## Homo sapiens Major facilitator superfamily domain-containing protein 9 (MFSD9) [Q8NBP5]

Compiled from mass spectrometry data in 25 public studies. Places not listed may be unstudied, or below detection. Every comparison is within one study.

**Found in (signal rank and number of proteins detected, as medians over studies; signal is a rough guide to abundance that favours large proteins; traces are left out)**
* LS174T cells; rank 550 of 6000 (1 study)
* A549 cells (Homo sapiens with Influenza A virus); rank 2600 of 8600 (1 study)
* NBL-S cells; rank 2300 of 3900 (1 study)
* NLF cells; rank 2400 of 3600 (1 study)
* MCF7 cells; rank 4600 of 8900 (1 study)
* Huh7 cells; rank 5100 of 8600 (2 studies, 4600 to 5700)
* HepG2 cells; rank 5200 of 8200 (3 studies, 260 to 5500)

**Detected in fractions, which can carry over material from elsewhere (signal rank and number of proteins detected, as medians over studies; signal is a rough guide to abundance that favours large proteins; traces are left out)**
* neuroblastoma xenograft, plasma membrane; rank 810 of 4300 (1 study)

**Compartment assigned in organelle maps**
* endoplasmic reticulum; SGBS adipocytes, iNeurons
* endoplasmic reticulum, including peroxisome; HCC827 cells
* plasma membrane; liver
* lysosome; SGBS preadipocytes

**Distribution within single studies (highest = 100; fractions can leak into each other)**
* fractions of HEK293T cells: REEP5-positive ER membrane vesicles 100, microsomes 10, whole 3
* fractions of HEK293T cells: SEC61b-positive ER membrane vesicles 100, microsomes 11, whole 4

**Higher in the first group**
* riboflavin-deficient vs 1 µM riboflavin medium, 144 h [human A375 melanoma cells]: 1.7x (n=5)
* alpha variant SARS-CoV-2 (7 days) vs not infected [human Calu-3 lung adenocarcinoma cells]: 1.4x (n=3)
* auxin-induced UPF1 depletion (15 h) vs DMSO [human HCT116 cells with auxin-inducible degron-tagged UPF1]: 1.8x (n=5)
* auxin-induced UPF1 depletion (24 h) vs DMSO [human HCT116 cells with auxin-inducible degron-tagged UPF1]: 1.6x (n=4)
* Torin2 (24 h) vs DMSO [human HMC3 microglial cells]: 1.6x (n=3)
* day 17 of differentiation vs day 0 [human induced pluripotent stem cells differentiated into keratinocytes in culture]: 2x (n=5)
* day 4 of differentiation vs day 0 iPSCs [human Ff-I01 iPSCs differentiated into hepatocyte-like cells in 2D culture]: 2.2x (n=2)
* day 7 of differentiation vs day 0 iPSCs [human Ff-I01 iPSCs differentiated into hepatocyte-like cells in 2D culture]: 3.2x (n=3)
* day 9 of differentiation vs day 0 iPSCs [human Ff-I01 iPSCs differentiated into hepatocyte-like cells in 2D culture]: 3x (n=3)
* day 11 of differentiation vs day 0 iPSCs [human Ff-I01 iPSCs differentiated into hepatocyte-like cells in 2D culture]: 2.6x (n=3); this study has 2 more such comparisons
* rosiglitazone vs DMSO (8 days) [in vitro differentiated human SGBS adipocytes]: 2.2x (n=3)
* 10 µM TBBPS vs DMSO (8 days) [in vitro differentiated human SGBS adipocytes]: 1.6x (n=4)
* 10 µM TCBPS vs DMSO (8 days) [in vitro differentiated human SGBS adipocytes]: 1.7x (n=4)

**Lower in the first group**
* day 60 vs day 5 of maturation, wild type [human iPSC-derived cardiomyocytes]: quantified only in WT day 5 (n=3)
* day 60 vs day 5 of maturation, cTnC D65A mutant [human iPSC-derived cardiomyocytes]: quantified only in D65A day 5 (n=3)
* doxycycline-induced CDS2 knockout vs DMSO vehicle [human OMM2.5 uveal melanoma cells expressing Cas9 with a doxycycline-inducible CDS2 sgRNA]: 1.5x (n=3)

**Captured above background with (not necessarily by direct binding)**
* E273T envelope pull-down vs control pull-down [anti-FLAG pull-downs from human HaCaT keratinocytes expressing FLAG-tagged dengue virus envelope protein]: quantified only in HaCaT E273T (n=3)
* SLC6A8 wild-type pull-down vs GFP alone [Strep-Tactin pull-downs from human HEK293 Jump-In cells expressing Strep-HA tagged bait]: quantified only in SLC6A8 WT (n=2)